## Interferon regulatory factor 2-binding protein 2 (IRF2BP2) in Homo sapiens (entries 1 to 295 of 886)

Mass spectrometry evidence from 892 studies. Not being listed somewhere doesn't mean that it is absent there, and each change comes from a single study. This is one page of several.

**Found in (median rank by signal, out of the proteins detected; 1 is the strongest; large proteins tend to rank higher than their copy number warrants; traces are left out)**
• BT40 cells | no. 330 of 4600 (1 study)
• iPSC-derived myoblasts | no. 390 of 5700 (1 study)
• pancreatic cancer cell lines | no. 340 of 3500 (1 study)
• SIG-M5 cells | no. 470 of 5800 (1 study)
• Mono-Mac-6 cells | no. 570 of 6000 (1 study)
• MM6 cells | no. 580 of 5900 (1 study)
• EOL-1 cells | no. 600 of 5900 (1 study)
• PL-21 cells | no. 590 of 5700 (1 study)
• SKM-1 cells | no. 610 of 6000 (1 study)
• THP-1 cells (Homo sapiens with Semliki Forest virus) | no. 560 of 4900 (1 study)
• SEM cells | no. 760 of 8100 (1 study)
• UT-7 cells | no. 660 of 5900 (1 study)
• OCI-AML5 cells | no. 690 of 5900 (1 study)
• ML-2 cells | no. 700 of 5800 (1 study)
• cultured breast cell line | no. 770 of 6900 (1 study)
• RS4;11 cells | no. 720 of 5800 (1 study)
• stem cell-derived islets | no. 660 of 4700 (1 study)
• KBM-7 cells | no. 890 of 7500 (1 study)
• EBC-1 cells | no. 730 of 5000 (2 studies, 600 to 850)
• LS180 cells | no. 1100 of 11000 (1 study)
• SK-N-BE(2) cells | no. 950 of 6600 (2 studies, 870 to 1000)
• LM3 cells | no. 880 of 5300 (1 study)
• NCM460 cells | no. 450 of 1300 (1 study)
• LPS141 cells | no. 990 of 6600 (1 study)
• PLB-985 cells | no. 940 of 5900 (1 study)
• OCI-AML3 cells | no. 820 of 4300 (3 studies, 370 to 2300)
• CD34+ hematopoietic stem/progenitor cells | no. 1000 of 7000 (1 study)
• hematopoietic stem cells | no. 740 of 3500 (1 study)
• U1 cells (Homo sapiens with Human immunodeficiency virus 1) | no. 1000 of 6400 (1 study)
• DKFZ-BT40 cells | no. 970 of 5600 (1 study)
• SK-N-BE(2) cells (Homo sapiens with Human alphaherpesvirus 3) | no. 970 of 5600 (1 study)
• SK-OV-3 cells | no. 530 of 1700 (3 studies, 460 to 1600)
• SNU-423 cells | no. 1100 of 6600 (1 study)
• MV4-11 cells | no. 1100 of 6700 (5 studies, 610 to 1900)
• peripheral blood leukocytes | no. 840 of 4100 (1 study)
• OCI cells | no. 710 of 2900 (1 study)
• TT cells | no. 1200 of 8100 (1 study)
• Huh7 xenograft tumor (Homo sapiens with Mus musculus) | no. 900 of 4400 (1 study)
• NB4 cells | no. 960 of 4900 (2 studies, 830 to 1100)
• THP-1 cells | no. 980 of 4800 (17 studies, middle half 540 to 1200)
• MOLM-13 cells | no. 980 of 4800 (4 studies, 650 to 1400)
• KG-1 cells | no. 1100 of 6000 (1 study)
• KM12L4a cells | no. 1100 of 5600 (1 study)
• A549-ACE2 cells (Homo sapiens with Severe acute respiratory syndrome-related coronavirus) | no. 1100 of 5700 (1 study)
• CD34+ bone marrow cells | no. 970 of 4100 (1 study)
• Kasumi-1 cells | no. 1100 of 5000 (2 studies)
• ABC-1 cells | no. 880 of 3300 (1 study)
• OPM-2 cells | no. 1400 of 8100 (1 study)
• adipose-derived stem cells | no. 860 of 3100 (1 study)
• A549-ACE2 cells | no. 1200 of 5700 (3 studies, 1200 to 1700)
• leukemic stem/progenitor cells | no. 1400 of 7800 (1 study)
• acute myeloid leukemia cells | no. 1000 of 4300 (1 study)
• A549-ACE2 cells (Homo sapiens with Severe acute respiratory syndrome coronavirus 2) | no. 1200 of 5700 (3 studies, 1200 to 1900)
• AML blasts | no. 1200 of 5800 (2 studies, 1100 to 1400)
• ME-1 cells | no. 1200 of 5800 (1 study)
• bone marrow plasma cells | no. 1200 of 5900 (1 study)
• HL-60 cells | no. 1100 of 4500 (6 studies, 430 to 3100)
• SET-2 cells | no. 1300 of 5900 (1 study)
• peripheral blood leukemia cells | no. 1300 of 5600 (3 studies, 860 to 1300)
• KG-1a cells | no. 1300 of 6000 (1 study)
• SCC13 cells | no. 1100 of 4400 (1 study)
• 1321N1 cells | no. 1800 of 11000 (1 study)
• Hep3B2.1-7 cells | no. 1400 of 6600 (1 study)
• MO3.13 cells | no. 710 of 1700 (2 studies, 340 to 1100)
• U937 cells | no. 1300 of 5400 (6 studies, 350 to 2100)
• peripheral blood AML blasts | no. 1300 of 5500 (1 study)
• TEX cells | no. 1400 of 6800 (1 study)
• thymus | no. 1000 of 3100 (1 study)
• AML cells | no. 1400 of 5800 (4 studies, 690 to 2000)
• SU.86.86 cells | no. 1600 of 7900 (1 study)
• enteroids | no. 1500 of 6300 (1 study)
• OECM-1 cells | no. 1500 of 6700 (1 study)
• SW48 cells | no. 1100 of 3400 (1 study)
• KYSE-270 cells | no. 1700 of 8300 (1 study)
• OMM2.3 cells | no. 1100 of 3300 (1 study)
• colon organoids | no. 1100 of 3300 (3 studies, 1000 to 1400)
• SK-N-SH cells (Homo sapiens with Severe acute respiratory syndrome coronavirus 2) | no. 1300 of 4600 (1 study)
• gastric cancer cell lines | no. 1700 of 7500 (1 study)
• PeTa cells | no. 1200 of 3700 (1 study)
• NCI-H292 cells | no. 880 of 2000 (1 study)
• mobilized peripheral blood CD34+ cells | no. 1800 of 8300 (1 study)
• metastatic pancreatic ductal adenocarcinoma tumor | no. 1700 of 7000 (1 study)
• HEL cells | no. 1500 of 5500 (1 study)
• MUTZ-3 cells | no. 1300 of 4200 (1 study)
• JeKo-1 cells | no. 1500 of 5500 (1 study)
• bronchial epithelial cells (Homo sapiens with Severe acute respiratory syndrome-related coronavirus) | no. 1500 of 5400 (1 study)
• esophagus | no. 1600 of 5900 (2 studies, 770 to 2400)
• RPMI-8226 cells | no. 1600 of 6200 (2 studies, 1200 to 2000)
• bronchial epithelial cells (Homo sapiens with Severe acute respiratory syndrome coronavirus 2) | no. 1500 of 5400 (1 study)
• T-REx-293 cells | no. 1700 of 7100 (2 studies, 1200 to 2200)
• Flp-In T-REx 293 cells | no. 1900 of 8300 (1 study)
• NB1 cells | no. 1900 of 8300 (2 studies, 1500 to 2200)
• kidney organoids | no. 1300 of 3800 (2 studies, 790 to 1800)
• P12-ICHIKAWA cells | no. 1200 of 3300 (1 study)
• HD-MB03 cells | no. 1400 of 4300 (2 studies, 1200 to 1500)
• D283 Med cells | no. 2000 of 9600 (1 study)
• mammary xenograft tumor (Homo sapiens with Mus musculus) | no. 1900 of 8100 (1 study)
• MM.1S cells | no. 1600 of 5600 (8 studies, middle half 1200 to 2300)
• spleen | no. 1200 of 3200 (1 study)
• ALL-SIL cells | no. 1200 of 3300 (1 study)
• lung airway cells | no. 820 of 1500 (1 study)
• Jurkat cells | no. 1700 of 6000 (16 studies, middle half 1400 to 1800)
• COR-L24 cells | no. 2000 of 8500 (1 study)
• colorectal adenoma | no. 1500 of 5200 (2 studies, 1300 to 1700)
• bone marrow | no. 1300 of 3800 (2 studies, 1100 to 1600)
• SCC-25 cells | no. 1200 of 3300 (1 study)
• pancreas | no. 1700 of 6200 (3 studies, 1700 to 3100)
• bronchial epithelial cells | no. 1600 of 5500 (1 study)
• IMR-32 cells | no. 1200 of 3200 (1 study)
• SK-BR-3 cells | no. 1500 of 4500 (2 studies, 1300 to 1600)
• ovarian tumor | no. 1900 of 7300 (3 studies, 1700 to 2000)
• LP-1 cells | no. 2000 of 8100 (1 study)
• HEK293T cells (Homo sapiens with Severe acute respiratory syndrome coronavirus 2) | no. 1600 of 5200 (1 study)
• LS1034 cells | no. 1900 of 7900 (1 study)
• TIG-3 cells | no. 1800 of 6700 (1 study)
• aortic endothelial cells | no. 2000 of 8600 (1 study)
• LS174T cells | no. 1500 of 4700 (2 studies, 940 to 2100)
• colorectal cancer organoids | no. 1800 of 6200 (3 studies, 640 to 2900)
• 1BR3-hTERT cells | no. 1900 of 7400 (1 study)
• OE33 cells | no. 1500 of 4600 (2 studies, 1400 to 1600)
• T2 cells | no. 1500 of 4700 (1 study)
• HepG2 cells | no. 1800 of 6400 (18 studies, middle half 1600 to 2600)
• MCF7-TR cells | no. 800 of 1300 (1 study)
• brain endothelial cells | no. 2100 of 8500 (1 study)
• lentoid bodies | no. 2100 of 8700 (1 study)
• SNU-387 cells | no. 1800 of 6300 (2 studies, 1300 to 2300)
• Huh7 cells (Homo sapiens with SARS coronavirus) | no. 1800 of 6500 (1 study)
• HMy2.C1R cells | no. 2000 of 7700 (1 study)
• SU-DIPGXIII cells | no. 1200 of 2600 (1 study)
• OCI-AML2 cells | no. 1700 of 5200 (2 studies, 370 to 2900)
• OVCAR-3 cells | no. 2100 of 8700 (2 studies, 2100 to 2200)
• HEL92.1.7 cells | no. 1700 of 5800 (1 study)
• Calu-3 cells | no. 2000 of 7400 (2 studies)
• GP2d cells | no. 1800 of 6200 (1 study)
• HPAF-II cells | no. 1200 of 2700 (3 studies, 820 to 2200)
• RC-K8 cells | no. 2000 of 7800 (1 study)
• A2780 cells | no. 2000 of 7300 (3 studies, 790 to 2900)
• A-498 cells | no. 1700 of 5300 (2 studies)
• HGEK-16 gingival keratinocytes (Homo sapiens with Aggregatibacter aphrophilus with Aggregatibacter actinomycetemcomitans) | no. 1300 of 3300 (1 study)
• lung | no. 1600 of 4700 (3 studies, 1600 to 2200)
• SNU-C5 cells (Homo sapiens with Escherichia coli) | no. 2200 of 9100 (1 study)
• SUIT-2 cells | no. 1200 of 2500 (1 study)
• KM12 cells | no. 1900 of 6700 (1 study)
• BxPC-3 cells | no. 1300 of 3300 (3 studies, 1300 to 1400)
• intestine | no. 1200 of 2600 (1 study)
• HEK293 cells | no. 1900 of 6200 (42 studies, middle half 1400 to 2600)
• KARPAS-45 cells | no. 1400 of 3400 (1 study)
• MOLT-16 cells | no. 1400 of 3400 (1 study)
• SW620 cells | no. 1700 of 5000 (6 studies, 770 to 2800)
• SK-N-SH cells | no. 1400 of 3300 (1 study)
• T24 cells | no. 1800 of 5700 (3 studies, 1200 to 2200)
• HSC-6 cells | no. 1400 of 3200 (1 study)
• ovarian clear cell carcinoma cells | no. 1900 of 6100 (1 study)
• SD-1 cells | no. 1800 of 5700 (1 study)
• SW1463 cells | no. 2200 of 8600 (1 study)
• MDA-MB-468 cells | no. 1800 of 5400 (4 studies, 1300 to 2000)
• LOUCY cells | no. 1500 of 3600 (1 study)
• HGEK-16 gingival keratinocytes | no. 1300 of 3100 (1 study)
• GAMG cells | no. 2100 of 7400 (1 study)
• H441 cells | no. 2100 of 7700 (2 studies, 2000 to 2300)
• liver endothelial cells | no. 2200 of 8400 (1 study)
• SNU-C5 cells | no. 2200 of 8000 (1 study)
• 22Rv1 cells | no. 1800 of 5200 (7 studies, 970 to 4200)
• THP-1 macrophages | no. 1700 of 4800 (4 studies, 1100 to 2300)
• AsPC-1 cells | no. 1600 of 4000 (3 studies, 1400 to 3200)
• iPSC-derived retinal pigment epithelium | no. 2100 of 7600 (1 study)
• HPAC cells | no. 1600 of 4300 (2 studies, 1200 to 2100)
• DAOY cells | no. 1900 of 5900 (2 studies, 1900 to 2000)
• neuroblastoma cells | no. 1300 of 2700 (2 studies, 850 to 1700)
• H1975 cells | no. 1400 of 3000 (1 study)
• SK-MEL-147 cells | no. 2200 of 8000 (1 study)
• urothelial tumoroids | no. 1500 of 3800 (1 study)
• tumor | no. 2000 of 6200 (1 study)
• MCF10A cells | no. 2000 of 6300 (7 studies, 1300 to 3700)
• WM239A cells | no. 2100 of 7200 (1 study)
• C1R cells | no. 1200 of 2200 (1 study)
• SH-SY5Y cells | no. 2200 of 7300 (14 studies, middle half 1900 to 2800)
• kidney endothelial cells | no. 2300 of 8500 (1 study)
• monocytes | no. 1400 of 3000 (3 studies, 760 to 2000)
• low-density neutrophils | no. 1400 of 3200 (1 study)
• BT-20 cells | no. 2000 of 6000 (2 studies, 1800 to 2200)
• MD55A3 cells | no. 2200 of 7700 (1 study)
• HSB-2 cells | no. 1500 of 3300 (1 study)
• HaCaT cells | no. 1600 of 3900 (7 studies, 1000 to 3700)
• CFPAC-1 cells | no. 1200 of 2300 (1 study)
• 143B cells | no. 1700 of 4500 (1 study)
• keratinocytes | no. 1700 of 4200 (3 studies, 1400 to 2300)
• prostate cancer organoids | no. 2200 of 7100 (1 study)
• HEK293T cells | no. 1900 of 5400 (39 studies, middle half 1400 to 2500)
• SW480 cells | no. 2300 of 7400 (6 studies, 940 to 3600)
• pancreatic cancer cells | no. 2100 of 6300 (3 studies, 1600 to 3600)
• Calu-3 cells (Homo sapiens with Severe acute respiratory syndrome coronavirus 2) | no. 2300 of 7400 (4 studies, 1600 to 3500)
• DKFZ-BT66 cells | no. 2000 of 5700 (1 study)
• QH cells | no. 1600 of 3500 (1 study)
• Huh7 cells | no. 2300 of 7300 (10 studies, middle half 1900 to 2700)
• Flp-In 293 cells | no. 2300 of 7700 (1 study)
• WaGa cells (Homo sapiens with Merkel cell polyomavirus) | no. 1700 of 4200 (1 study)
• hTERT-BJ-5ta fibroblasts | no. 1300 of 2300 (1 study)
• PEER cells | no. 1600 of 3400 (1 study)
• HPB-ALL cells | no. 1500 of 3200 (1 study)
• UM-UC-3 cells | no. 1700 of 4100 (2 studies, 1300 to 2100)
• ARPE-19 cells | no. 2400 of 8300 (1 study)
• A549 cells | no. 2100 of 6300 (28 studies, middle half 1400 to 2600)
• U2OS cells | no. 2200 of 6700 (11 studies, middle half 2000 to 2800)
• Huh7 cells (Homo sapiens with MERS coronavirus) | no. 2200 of 6900 (1 study)
• 451Lu cells | no. 1700 of 4000 (1 study)
• HUVEC-CS cells | no. 2100 of 5900 (1 study)
• SCC61 cells | no. 1600 of 3300 (1 study)
• cardiac endothelial cells | no. 2500 of 8400 (1 study)
• Caco-2 cells (Homo sapiens with Severe acute respiratory syndrome coronavirus 2) | no. 1900 of 5100 (4 studies, 1800 to 3000)
• VCaP cells | no. 2100 of 6300 (2 studies, 1800 to 2500)
• HBEC3-KT cells | no. 1800 of 4600 (1 study)
• pelvis bone marrow | no. 2000 of 5500 (1 study)
• mammary epithelial and breast cancer cell lines | no. 1800 of 4300 (1 study)
• cervical squamous cell carcinoma cells | no. 2200 of 6300 (1 study)
• endothelial colony forming cells | no. 2500 of 8300 (1 study)
• trophectoderm-like cells | no. 2500 of 8600 (1 study)
• circulating osteoprogenitor cells | no. 1500 of 2900 (1 study)
• Caco-2 cells | no. 2000 of 5200 (5 studies, 1800 to 2500)
• NALM-6 cells | no. 2500 of 8100 (1 study)
• HepAD38 cells | no. 1800 of 4400 (1 study)
• LNCaP AI cells | no. 2300 of 6700 (1 study)
• NBL-S cells | no. 1700 of 3900 (1 study)
• blood outgrowth endothelial cells | no. 2500 of 8300 (1 study)
• breast tumor | no. 1800 of 4100 (5 studies, 1600 to 2800)
• NLF cells | no. 1700 of 3600 (1 study)
• T-ALL cells | no. 1900 of 4800 (2 studies, 1300 to 2600)
• SK-N-BE(2)-C cells | no. 1900 of 4700 (1 study)
• CD4+ T cells | no. 1400 of 2700 (3 studies, 1300 to 2800)
• BE(2)-C cells | no. 2100 of 5400 (2 studies, 1500 to 2600)
• RKO cells | no. 2200 of 6300 (4 studies, 2200 to 2400)
• CD8+ T cells | no. 1400 of 2400 (2 studies, 1100 to 1600)
• AMO-1 cells | no. 1800 of 3900 (2 studies, 1600 to 2000)
• A549 cells (Homo sapiens with Human adenovirus C serotype 5) | no. 2100 of 5600 (1 study)
• lung endothelial cells | no. 2600 of 8500 (1 study)
• SW480 and SW620 cells | no. 1700 of 3700 (1 study)
• NCI-H929 cells | no. 2600 of 8500 (1 study)
• PANC-1 and stellate cell co-culture | no. 1300 of 2000 (1 study)
• 293T cells (Homo sapiens with Severe acute respiratory syndrome coronavirus 2) | no. 2500 of 7600 (1 study)
• naive T cells | no. 2100 of 5400 (1 study)
• CCRF-CEM cells | no. 1700 of 3600 (1 study)
• medulloblastoma | no. 2500 of 7700 (2 studies, 2200 to 2800)
• HEK293 Flp-In cells | no. 2600 of 8400 (1 study)
• H460 cells | no. 2000 of 4800 (2 studies, 1600 to 2400)
• NUGC cells | no. 1400 of 2200 (1 study)
• SQ20B cells | no. 1600 of 3200 (1 study)
• pancreatic neuroendocrine neoplasm | no. 2400 of 7000 (1 study)
• Expi293F cells | no. 1700 of 3400 (1 study)
• memory T cells | no. 2100 of 5500 (1 study)
• BT-474 cells | no. 2300 of 6100 (3 studies, 1800 to 2300)
• liver sinusoidal endothelial cells | no. 2400 of 6800 (1 study)
• MEL202 R625G-DEG cells | no. 2600 of 7900 (1 study)
• endometrium | no. 1800 of 4000 (1 study)
• C-28/I2 cells | no. 1800 of 3800 (1 study)
• vertebra bone marrow | no. 2100 of 5400 (1 study)
• HT-29 cells | no. 2500 of 7500 (5 studies, 1300 to 4600)
• Huh7 cells (Homo sapiens with Severe acute respiratory syndrome coronavirus 2) | no. 2200 of 5900 (2 studies, 1900 to 2500)
• induced regulatory T cells | no. 1700 of 3500 (1 study)
• iPSC-derived cardiomyocytes | no. 2300 of 6000 (5 studies, 1600 to 3900)
• fibroblasts (Homo sapiens with Murine respirovirus) | no. 2500 of 7300 (1 study)
• LM2 cells | no. 2500 of 7400 (1 study)
• IGROV1 cells | no. 2100 of 5200 (1 study)
• PANC-1 cells | no. 2300 of 6200 (6 studies, 1100 to 2900)
• U251 cells | no. 2200 of 5400 (3 studies, 1300 to 2200)
• A375 cells | no. 2300 of 5900 (12 studies, middle half 1900 to 2800)
• 293T cells | no. 2200 of 5400 (2 studies, 1900 to 2500)
• mesenchymal stem cells | no. 2500 of 6900 (2 studies, 2000 to 2900)
• HGEK-16 gingival keratinocytes (Homo sapiens with Aggregatibacter aphrophilus) | no. 1700 of 3300 (1 study)
• skin mast cells | no. 1600 of 2900 (1 study)
• Merkel cell carcinoma xenograft tumor (Homo sapiens with Mus musculus) | no. 3100 of 11000 (1 study)
• Huh-7 Lunet cells | no. 1600 of 2700 (1 study)
• HCT-15 cells | no. 2300 of 5900 (2 studies, 990 to 3600)
• A549 cells (Homo sapiens with Severe acute respiratory syndrome coronavirus 2) | no. 1900 of 4100 (4 studies, 1300 to 2400)
• SK-N-SH cells (Homo sapiens with Japanese encephalitis virus) | no. 1700 of 3200 (1 study)
• patient-derived tumoroids | no. 2500 of 6600 (1 study)
• MOLT-4 cells | no. 2300 of 5600 (2 studies, 2000 to 2500)
• jejunal enteroids | no. 2500 of 6700 (1 study)
• SK-N-SH cells (Homo sapiens with West Nile virus) | no. 1700 of 3200 (1 study)
• foreskin fibroblasts | no. 2300 of 5800 (2 studies, 120 to 4500)
• osteosarcoma cells | no. 2600 of 7100 (1 study)
• OE19 cells | no. 1700 of 3200 (1 study)
• transplanted colon organoids | no. 2100 of 4700 (1 study)
• HPNE cells | no. 2100 of 4900 (1 study)
• colon | no. 2100 of 4600 (4 studies, 940 to 2900)
• HAP1 cells | no. 2600 of 7100 (9 studies, middle half 2200 to 3200)
• HUVEC | no. 2400 of 6300 (6 studies, 1300 to 3400)
• T cells | no. 1900 of 3700 (3 studies, 1800 to 2000)
• head and neck squamous cell carcinoma tumor | no. 3000 of 9200 (1 study)
• peripheral blood mononuclear cells | no. 2400 of 6300 (3 studies, 2200 to 3600)
• BT-549 cells | no. 2400 of 5900 (4 studies, 1100 to 2900)
• melanoma | no. 2700 of 7300 (3 studies, 2100 to 3700)
• prostate tumor orthograft (Homo sapiens with Mus musculus) | no. 1700 of 3000 (1 study)
• SCaBER cells | no. 2300 of 5400 (1 study)
• A549 cells (Homo sapiens with Influenza A virus) | no. 2600 of 7100 (4 studies, 2300 to 2800)
• medulloblastoma tumor | no. 2800 of 8300 (1 study)